**Chitobiose**

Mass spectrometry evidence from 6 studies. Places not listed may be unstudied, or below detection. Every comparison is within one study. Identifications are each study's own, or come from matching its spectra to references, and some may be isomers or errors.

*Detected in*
• sea ice (microbial community)  2 studies
• cultured cells (Trypanosoma brucei brucei)  1 study
• open ocean surface seawater (microbial community)  1 study
• lake water (microbial community)  1 study
• seawater (microbial community)  1 study
• oceanic water column (microbial community)  1 study